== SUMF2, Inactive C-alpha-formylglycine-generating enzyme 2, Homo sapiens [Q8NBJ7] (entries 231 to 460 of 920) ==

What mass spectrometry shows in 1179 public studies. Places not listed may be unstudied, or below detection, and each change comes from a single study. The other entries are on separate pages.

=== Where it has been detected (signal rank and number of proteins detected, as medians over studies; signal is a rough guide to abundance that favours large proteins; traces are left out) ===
SK-N-SH cells (Homo sapiens with Severe acute respiratory syndrome coronavirus 2)  no. 1400 of 4600 (1 study)
breast tumor  no. 1400 of 4100 (7 studies, 740 to 2700)
T-REx-293 cells  no. 1800 of 7100 (2 studies, 890 to 2700)
tubulointerstitium  no. 760 of 1300 (1 study)
AML cells  no. 1600 of 5800 (4 studies, 1100 to 3800)
brain microvascular endothelial cells  no. 1500 of 4900 (5 studies, 1400 to 1900)
HPAF-II cells  no. 1100 of 2700 (3 studies, 730 to 1300)
KYSE-270 cells  no. 1900 of 8300 (1 study)
CuFi-5 cells  no. 1300 of 3700 (1 study)
adipocytes  no. 1300 of 3700 (2 studies, 970 to 1600)
HK-2 cells (Homo sapiens with Severe acute respiratory syndrome coronavirus 2)  no. 1400 of 4300 (1 study)
SW1710 cells  no. 1100 of 2500 (1 study)
SW480 cells  no. 1800 of 6700 (8 studies, middle half 1600 to 2700)
hCMEC/D3 cells  no. 1600 of 5500 (2 studies, 1100 to 2100)
CD34+ bone marrow cells  no. 1400 of 4100 (1 study)
tear fluid and conjunctival cells  no. 710 of 1100 (1 study)
urothelial cells  no. 1900 of 7500 (1 study)
umbilical vein endothelial cells  no. 1700 of 5900 (3 studies, 1500 to 1700)
amnion  no. 1000 of 2100 (1 study)
melanoma  no. 1900 of 7300 (3 studies, 1300 to 2100)
astrocytes  no. 1500 of 4800 (2 studies, 1300 to 1700)
A549 cells  no. 1700 of 6300 (26 studies, middle half 1500 to 2000)
H4 cells  no. 1600 of 5100 (1 study)
intestinal organoid monolayers (Homo sapiens with microbial community)  no. 1700 of 6300 (1 study)
breast cell lines  no. 1100 of 2300 (1 study)
iPSC-derived dopaminergic neurons  no. 2000 of 8800 (1 study)
mobilized peripheral blood CD34+ cells  no. 2000 of 8300 (1 study)
differentiated neurons  no. 1200 of 3200 (1 study)
MV4-11 cells  no. 1800 of 6700 (5 studies, 1300 to 2400)
peripheral blood leukemia cells  no. 1600 of 5600 (3 studies, 1600 to 2200)
pancreatic tumor  no. 1600 of 5100 (4 studies, 1400 to 3100)
Merkel cell carcinoma xenograft tumor (Homo sapiens with Mus musculus)  no. 2300 of 11000 (1 study)
Caki-1 cells  no. 1000 of 2200 (1 study)
dental pulp stem cells  no. 1500 of 4400 (1 study)
A549 cells (Homo sapiens with Influenza B virus)  no. 1600 of 5300 (1 study)
oral squamous cell carcinoma  no. 1500 of 4600 (1 study)
UPMM3 cells  no. 1300 of 3200 (1 study)
451Lu cells  no. 1400 of 4000 (1 study)
WM-266-4 cells  no. 1100 of 2500 (1 study)
A2780 cells  no. 1700 of 6100 (4 studies, 860 to 1900)
T24 cells  no. 1700 of 5700 (3 studies, 1300 to 2000)
pancreatic duct-like organoids  no. 1600 of 5200 (2 studies, 1500 to 1700)
NCI-H2030 cells  no. 1700 of 5600 (2 studies, 960 to 2400)
bronchial epithelial cells  no. 1500 of 4600 (2 studies)
DLD-1 cells  no. 1700 of 5600 (6 studies, 1200 to 4400)
DU145 cells  no. 1800 of 6200 (2 studies, 1500 to 2100)
U2OS cells  no. 1600 of 4800 (20 studies, middle half 1300 to 2000)
SaOS-2 cells  no. 1900 of 7000 (1 study)
bronchoalveolar lavage fluid  no. 1300 of 3300 (2 studies, 790 to 1800)
THP-1 cells (Homo sapiens with Semliki Forest virus)  no. 1600 of 4900 (1 study)
AML blasts  no. 1700 of 5800 (2 studies, 1600 to 1900)
BT40 cells  no. 1600 of 4600 (1 study)
OE33 cells  no. 1500 of 4600 (2 studies, 1300 to 1800)
iPSC-derived microglia  no. 1600 of 4800 (4 studies, 1300 to 2800)
chronic lymphocytic leukemia cells  no. 1400 of 3800 (3 studies, 1200 to 2200)
lentoid bodies  no. 2100 of 8700 (1 study)
aortic endothelial cells  no. 1800 of 6100 (2 studies, 1500 to 2100)
bronchial epithelial cells (Homo sapiens with Severe acute respiratory syndrome coronavirus 2)  no. 1700 of 5400 (1 study)
liver  no. 1600 of 4700 (20 studies, middle half 1300 to 1700)
A549 cells (Homo sapiens with Influenza A virus)  no. 1900 of 7100 (4 studies, 1500 to 3400)
SW620 cells  no. 1900 of 6500 (5 studies, 1400 to 3000)
HaCaT cells  no. 1300 of 3200 (8 studies, middle half 1100 to 1500)
intrahepatic cholangiocarcinoma cell lines  no. 1200 of 2700 (1 study)
SCC13 cells  no. 1500 of 4400 (1 study)
liver sinusoidal endothelial cells  no. 1900 of 6800 (1 study)
lung alveoli  no. 960 of 1700 (1 study)
PANC-1 and stellate cell co-culture  no. 1100 of 2200 (1 study)
QH cells  no. 1400 of 3500 (1 study)
HPNE cells  no. 1600 of 4900 (1 study)
NCI-H1650 cells  no. 1400 of 3300 (1 study)
A549 cells (Homo sapiens with Severe acute respiratory syndrome coronavirus 2)  no. 1500 of 4100 (4 studies, 1100 to 1800)
HL-60 cells  no. 1600 of 4800 (4 studies, 1300 to 2400)
skin-derived mast cells  no. 1500 of 4100 (1 study)
kidney  no. 1300 of 3100 (8 studies, middle half 850 to 1400)
SNU-387 cells  no. 1900 of 6300 (2 studies, 1000 to 2700)
Huh7 cells (Homo sapiens with Dengue virus)  no. 1000 of 1800 (1 study)
aortic valve  no. 1500 of 3800 (1 study)
endometrium  no. 1500 of 4000 (1 study)
lymph node  no. 1100 of 2000 (1 study)
A549 cells (Homo sapiens with Human adenovirus C serotype 5)  no. 1800 of 5600 (1 study)
urothelial cells (Homo sapiens with BK polyomavirus)  no. 2100 of 7500 (1 study)
colon goblet cells  no. 2000 of 6800 (1 study)
Huh7 cells (Homo sapiens with Poliovirus)  no. 1000 of 1800 (1 study)
OECM-1 cells  no. 2000 of 6700 (1 study)
MKN45 cells  no. 1200 of 2400 (1 study)
H292 cells  no. 990 of 1700 (1 study)
KG-1a cells  no. 1900 of 6000 (1 study)
myotubes  no. 1200 of 2500 (3 studies, 980 to 1700)
bronchial epithelial cells (Homo sapiens with Severe acute respiratory syndrome-related coronavirus)  no. 1800 of 5400 (1 study)
brown adipocytes  no. 1300 of 3100 (1 study)
peripheral blood leukocytes  no. 1600 of 4100 (1 study)
kidney tubular epithelial cells  no. 2300 of 9200 (1 study)
Huh1 cells  no. 1900 of 5900 (2 studies, 1800 to 1900)
lymphoma cell lines  no. 2300 of 9100 (1 study)
tumor pericytes  no. 1800 of 5600 (1 study)
SU.86.86 cells  no. 2200 of 7900 (1 study)
H441 cells  no. 2100 of 7600 (3 studies, 1800 to 2200)
gastric cancer cell lines  no. 2100 of 7500 (1 study)
OCI-AML3 cells  no. 1900 of 6000 (1 study)
iPSC-derived podocytes  no. 1400 of 3400 (1 study)
bone marrow mesenchymal progenitor cells  no. 1400 of 3500 (1 study)
iPSC-derived cardiac cells  no. 2000 of 6800 (1 study)
kidney cortex  no. 1700 of 4600 (2 studies, 1500 to 1800)
HBEC3-KT cells  no. 1700 of 4600 (1 study)
HFF-1 cells (Homo sapiens with Human betaherpesvirus 5)  no. 1800 of 5100 (1 study)
UMRC-2 cells  no. 1200 of 2400 (1 study)
intestinal epithelial cell monolayers  no. 1800 of 5500 (1 study)
lung tumor  no. 1700 of 4700 (5 studies, 1600 to 2400)
N/TERT-1 keratinocytes  no. 2100 of 6900 (1 study)
patient-derived glioblastoma cells  no. 1600 of 4100 (1 study)
medulloblastoma tumor  no. 2300 of 8300 (1 study)
NCI-H929 cells  no. 2300 of 8500 (1 study)
skull bone marrow  no. 1600 of 4300 (1 study)
circulating osteoprogenitor cells  no. 1300 of 2900 (1 study)
pancreas  no. 1700 of 4500 (5 studies, 490 to 2100)
keratinocytes  no. 1600 of 4100 (6 studies, 1100 to 2000)
esophagus  no. 1900 of 5800 (3 studies, 1500 to 1900)
JHOC-5 cells  no. 2100 of 6900 (2 studies, 2000 to 2100)
lung  no. 1600 of 4000 (8 studies, middle half 1500 to 1900)
SW48 cells  no. 1500 of 3400 (1 study)
monocytes  no. 1400 of 3000 (3 studies, 1200 to 1800)
RD cells (Homo sapiens with Enterovirus A71)  no. 1300 of 2600 (1 study)
T-ALL cells  no. 1700 of 4800 (2 studies, 1100 to 2400)
ovarian carcinoma  no. 1700 of 4400 (1 study)
SF188 cells  no. 1300 of 2800 (1 study)
Capan-2 cells  no. 1200 of 2400 (3 studies, 1200 to 1400)
HFFF2 cells  no. 2100 of 6700 (1 study)
MDA-MB-231-LM2 cells  no. 1900 of 5600 (1 study)
ES-2 cells  no. 1800 of 4800 (1 study)
regulatory T cells  no. 1400 of 3100 (1 study)
HSC-6 cells  no. 1400 of 3200 (1 study)
Ewing sarcoma xenograft tumors (Homo sapiens with Mus musculus)  no. 1900 of 5600 (1 study)
hepatocyte spheroids  no. 1400 of 3200 (3 studies, 1000 to 1700)
Caco-2 cells (Homo sapiens with Severe acute respiratory syndrome coronavirus 2)  no. 1800 of 5100 (4 studies, 1600 to 2900)
hepatocytes  no. 1500 of 3500 (7 studies, 1100 to 1800)
SNU-423 cells  no. 2100 of 6600 (1 study)
kidney tubulointerstitium  no. 2100 of 6800 (1 study)
iPSC-derived myoblasts  no. 1900 of 5700 (1 study)
microglia  no. 2200 of 7200 (1 study)
HCT116 cells  no. 1900 of 5400 (32 studies, middle half 1600 to 2200)
SW1463 cells  no. 2400 of 8600 (1 study)
Panc-1 cells  no. 2100 of 6600 (5 studies, 870 to 2400)
KG-1 cells  no. 2000 of 6000 (1 study)
HEK293T cells  no. 1900 of 5400 (41 studies, middle half 1500 to 2500)
ovary  no. 1600 of 3600 (2 studies, 1500 to 1600)
sperm  no. 1800 of 5000 (5 studies, 1800 to 2800)
ARPE-19 cells  no. 2100 of 6600 (2 studies, 1700 to 2500)
HFF-1 cells  no. 1800 of 4700 (4 studies, 1700 to 2100)
MOLM-13 cells  no. 1800 of 4800 (4 studies, 940 to 2000)
HFE145 cells  no. 1300 of 2400 (1 study)
pelvis bone marrow  no. 1900 of 5500 (1 study)
U937 cells  no. 2000 of 5800 (5 studies, 1600 to 2300)
Hs 578T cells  no. 2000 of 5600 (2 studies, 1400 to 2500)
cervical squamous cell carcinoma cells  no. 2100 of 6300 (1 study)
HBLAK cells  no. 1300 of 2400 (1 study)
colorectal tumor  no. 1900 of 5100 (4 studies, 1300 to 2100)
prostate  no. 1300 of 2500 (3 studies, 1100 to 1400)
colon  no. 1700 of 4400 (7 studies, 800 to 2300)
LGG275 astrocytoma cells  no. 1900 of 5300 (1 study)
AGS cells  no. 1900 of 5300 (3 studies, 1700 to 2100)
urothelial tumoroids  no. 1600 of 3800 (1 study)
MKL-1 cells (Homo sapiens with Merkel cell polyomavirus)  no. 1700 of 3900 (1 study)
Burkitt lymphoma tumor  no. 1800 of 4900 (1 study)
SEM cells  no. 2400 of 8100 (1 study)
HepAD38 cells  no. 1800 of 4400 (1 study)
Huh7 cells (Homo sapiens with MERS coronavirus)  no. 2200 of 6900 (1 study)
1321N1 cells  no. 2800 of 11000 (1 study)
diffuse intrinsic pontine glioma cells  no. 1400 of 2600 (1 study)
pancreatic tumor epithelium  no. 1500 of 3200 (1 study)
iPSC-derived astrocytes (Homo sapiens with JC polyomavirus)  no. 2300 of 7600 (1 study)
293T cells  no. 2300 of 7600 (1 study)
nasal epithelium ALI culture  no. 1800 of 4300 (1 study)
Panc 10.05 cells  no. 2000 of 5500 (1 study)
THP-1 cells  no. 1800 of 4600 (18 studies, middle half 1400 to 2600)
293T cells (Homo sapiens with Severe acute respiratory syndrome coronavirus 2)  no. 2400 of 7600 (1 study)
pelvis  no. 2000 of 5400 (1 study)
KURAMOCHI cells  no. 1900 of 5100 (1 study)
epidermis of skin equivalent  no. 1700 of 3700 (1 study)
medulloblastoma  no. 2400 of 7700 (2 studies, 2200 to 2600)
conventional CD4+ T cells  no. 1500 of 3000 (1 study)
HMC3 cells  no. 2500 of 8100 (2 studies, 1600 to 3300)
meningioma  no. 1300 of 2100 (1 study)
craniopharyngioma  no. 1700 of 3600 (1 study)
tumor  no. 2200 of 6200 (1 study)
meibomian gland carcinoma cells  no. 1700 of 3800 (1 study)
metastatic pancreatic ductal adenocarcinoma tumor  no. 2300 of 7000 (1 study)
C1R cells  no. 1300 of 2200 (1 study)
H460 cells  no. 2200 of 6500 (1 study)
luminal progenitor cells  no. 2100 of 5800 (1 study)
foreskin fibroblasts  no. 1500 of 3000 (3 studies, 1300 to 2300)
seminal vesicle  no. 1200 of 1800 (1 study)
dermal lymphatic endothelial cells  no. 1900 of 4600 (1 study)
Mono-Mac-6 cells  no. 2200 of 6000 (1 study)
pancreatic cancer cell lines  no. 1600 of 3500 (1 study)
colon mucosa  no. 1700 of 3700 (4 studies, 1500 to 1900)
low-density neutrophils  no. 1600 of 3200 (1 study)
iPSC-derived retinal pigment epithelium  no. 2400 of 7600 (1 study)
hepatocyte-like cells  no. 1600 of 3300 (1 study)
osteoblasts  no. 2400 of 7100 (1 study)
NCI-H1975 cells  no. 2100 of 5500 (2 studies, 1600 to 2600)
TEX cells  no. 2300 of 6800 (1 study)
ileum  no. 1700 of 3500 (1 study)
SH-SY5Y cells  no. 2400 of 7300 (12 studies, middle half 1400 to 2900)
MM6 cells  no. 2200 of 5900 (1 study)
organotypic epidermis  no. 2300 of 6700 (1 study)
HepG2 cells  no. 2200 of 6200 (19 studies, middle half 1800 to 2800)
C3A cells  no. 1700 of 3400 (1 study)
HUVEC-CS cells  no. 2200 of 5900 (1 study)
induced neurons  no. 2400 of 6900 (4 studies, 1900 to 3600)
H1299 cells  no. 2500 of 7500 (2 studies, 2400 to 2500)
786-O cells  no. 1300 of 2200 (1 study)
nasal epithelium ALI culture (Homo sapiens with Severe acute respiratory syndrome coronavirus 2)  no. 1900 of 4300 (1 study)
vertebra  no. 2200 of 5700 (1 study)
SW480 and SW620 cells  no. 1700 of 3700 (1 study)
macrophages  no. 1700 of 3600 (2 studies, 900 to 2500)
OVSAHO cells  no. 2000 of 5000 (1 study)
RT-112 cells  no. 1400 of 2600 (2 studies, 1100 to 1800)
QBI-293 cells  no. 2400 of 7000 (1 study)
JSQ-3 cells  no. 1600 of 3300 (1 study)
OVCAR-3 cells  no. 2700 of 8700 (2 studies, 2100 to 3300)
CD4+CCR6+ T cells  no. 2000 of 5000 (1 study)
A-498 cells  no. 2100 of 5300 (2 studies, 2000 to 2200)
LS1034 cells  no. 2600 of 7900 (1 study)
teratoma  no. 1700 of 3400 (1 study)
trophoblast stem cells  no. 2100 of 5200 (2 studies, 1900 to 2200)
MO3.13 cells  no. 1600 of 3200 (1 study)
cytotrophoblast progenitor cells  no. 1600 of 2900 (1 study)
Huh-7 Lunet cells  no. 1500 of 2700 (1 study)
monocyte-derived mature dendritic cells  no. 1800 of 3900 (1 study)
monocyte-derived mature dendritic cells (Homo sapiens with Human alphaherpesvirus 1)  no. 1800 of 3900 (1 study)